== Polycomb protein EED (Eed), Rattus norvegicus ==

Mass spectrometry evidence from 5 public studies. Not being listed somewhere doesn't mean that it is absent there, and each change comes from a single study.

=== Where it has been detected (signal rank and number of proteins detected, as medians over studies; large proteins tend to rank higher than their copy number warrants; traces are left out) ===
heart primordium; no. 1400 of 7200 (1 study)
INS-1E cells; no. 1800 of 10000 (1 study)
primitive heart tube; no. 1900 of 7100 (1 study)
R28 cells; no. 1900 of 4200 (1 study)
thymus; no. 1900 of 3800 (1 study)
astrocytes; no. 2200 of 3700 (1 study)

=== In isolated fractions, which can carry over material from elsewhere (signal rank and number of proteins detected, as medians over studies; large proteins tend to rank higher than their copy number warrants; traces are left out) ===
INS-1E cells, nucleus; no. 400 of 9300 (1 study)
INS-1E cells, membranes; no. 1700 of 9300 (1 study)

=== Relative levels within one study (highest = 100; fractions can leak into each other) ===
fractions of INS-1E cells: nucleus 100, whole 11, membranes 10, cytoplasm 5

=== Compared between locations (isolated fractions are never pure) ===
Rattus norvegicus INS-1E cells; cytoplasm vs total lysate: 2.9x lower (n=3)
Rattus norvegicus INS-1E cells; nucleus vs total lysate: 8.9x higher (n=3)